ADP1 (Probable ATP-dependent permease) in Saccharomyces cerevisiae [P25371]

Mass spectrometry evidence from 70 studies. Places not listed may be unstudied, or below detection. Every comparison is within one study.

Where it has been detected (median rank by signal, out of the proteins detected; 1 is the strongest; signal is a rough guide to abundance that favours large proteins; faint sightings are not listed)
- cultured cells  no. 1500 of 3500 (53 studies, middle half 1200 to 1900)
- meiotic cells  no. 1500 of 2600 (1 study)
- colonies  no. 1600 of 2500 (1 study)

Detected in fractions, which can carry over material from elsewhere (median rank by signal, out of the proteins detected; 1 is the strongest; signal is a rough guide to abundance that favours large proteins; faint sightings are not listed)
- cultured cells, vacuolar membrane  no. 26 of 2600 (1 study)
- cultured cells, carbonate-washed membranes  no. 110 of 2900 (1 study)
- cultured cells, vacuoles  no. 100 of 1600 (4 studies, 77 to 280)
- cultured cells, ER membranes, Elo3 immunoisolation  no. 160 of 2100 (1 study)
- cultured cells, ER membranes, Rtn1 immunoisolation  no. 280 of 1600 (1 study)
- cultured cells, crude membranes  no. 420 of 3500 (1 study)
- cultured cells, 6,000 g pellet  no. 640 of 4000 (1 study)
- cultured cells, 12,000 g pellet  no. 830 of 3600 (1 study)
- cultured cells, nucleus  no. 1000 of 3400 (1 study)
- cultured cells, 3,000 g pellet  no. 1100 of 3900 (1 study)

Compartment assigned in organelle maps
- vacuole (UniProt gives endoplasmic reticulum)  yeast cells

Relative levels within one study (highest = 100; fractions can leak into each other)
- fractions of cultured cells: ER membranes, Rtn1 immunoisolation 100, carbonate-washed membranes 90, crude membranes 37, whole 11
- fractions of cultured cells: 100 kDa filter retentate 100, 50 kDa filter retentate 49
- fractions of cultured cells: 6,000 g pellet 100, 12,000 g pellet 52, 3,000 g pellet 52, 1,000 g pellet 42, down to 24,000 g pellet 19

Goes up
- tunicamycin (4 h) vs untreated, in wild-type Saccharomyces cerevisiae cells grown in SCD medium: 2.6x (n=4)
- tunicamycin (2 h) vs untreated, in wild-type Saccharomyces cerevisiae cells grown in SCD medium: 1.5x (n=4)
- rpn4 deletion vs wild type, both untreated, in wild-type Saccharomyces cerevisiae cells grown in SCD medium: 1.5x (n=4)
- tunicamycin (4 h) vs untreated, in rpn4 deletion cells, in wild-type Saccharomyces cerevisiae cells grown in SCD medium: 1.6x (n=4)
- nitrogen limitation (C/N 30) vs carbon limitation, in Saccharomyces cerevisiae chemostat cultures at dilution rate 0.2 per hour: 1.5x (n=2)
- nitrogen limitation (C/N 50) vs carbon limitation, in Saccharomyces cerevisiae chemostat cultures at dilution rate 0.2 per hour: 1.7x (n=2)
- nitrogen limitation (C/N 115) vs carbon limitation, in Saccharomyces cerevisiae chemostat cultures at dilution rate 0.2 per hour: 1.7x (n=2)
- 10 h vs 0 h in sporulation medium, in diploid SK1 budding yeast cells: 1.9x (n=3)
- 2 h glycerol at 37°C vs glucose, wild type, in Saccharomyces cerevisiae BY4741 cells: 1.5x (n=4)
- 2 ug/ml tunicamycin (3 h) vs untreated, in whole-cell homogenate of Saccharomyces cerevisiae (strain SSY122) cells grown in SCD medium: 1.8x (n=3)

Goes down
- Hsf1 depletion with Msn2/Msn4 deletion vs wild type, at 37 °C for 60 min, in Saccharomyces cerevisiae cells: 1.9x (n=3)
- Hsf1 depletion with Msn2/Msn4 deletion vs wild type, at 42 °C for 60 min, in Saccharomyces cerevisiae cells: quantified only in WT soluble 42C (n=3)
- pho81 deletion vs wild type, both under phosphate starvation, in Saccharomyces cerevisiae W303-derived yeast cells: 1.6x (n=3)
- atg13 pho81 double deletion vs wild type, both under phosphate starvation, in Saccharomyces cerevisiae W303-derived yeast cells: 1.6x (n=3)
- atg13 pho81 double deletion vs wild type, both under nitrogen starvation, in Saccharomyces cerevisiae W303-derived yeast cells: 1.6x (n=3)
- desiccated and rehydrated soluble fraction vs total lysate, in clarified lysate of Saccharomyces cerevisiae BY4742 cells from log-phase culture: 2.7x (n=3)

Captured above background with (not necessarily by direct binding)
- Phb2-FLAG pull-down vs untagged wild-type control, LDS elution, in anti-FLAG pull-downs from lysed mitochondria of Saccharomyces cerevisiae: 3.4x (n=3)

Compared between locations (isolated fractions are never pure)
- Elo3-isolated ER membranes vs whole cell lysate, in Saccharomyces cerevisiae cells expressing Elo3 bait grown in SCD complete medium: 13x higher (n=3)
- Rtn1-isolated ER membranes vs whole cell lysate, in Saccharomyces cerevisiae cells expressing Rtn1 bait grown in SCD complete medium: 12x higher (n=3)

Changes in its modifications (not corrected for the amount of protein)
- S659 phosphorylation (P25371): starvation vs exponential growth, in Saccharomyces cerevisiae BY4741 cells: 11x lower (n=2)
- S702 phosphorylation (P25371): heat shock vs exponential growth, both untreated, in Saccharomyces cerevisiae cells grown in SD medium: 2.8x higher (n=3)
- S702 phosphorylation (P25371): starvation vs exponential growth, in Saccharomyces cerevisiae BY4741 cells: 5.6x lower (n=2)
- T713 phosphorylation (P25371): nitrogen starvation vs exponential growth, wild type, in Saccharomyces cerevisiae wild-type cells grown in synthetic dextrose complete medium: 1.6x higher (n=6)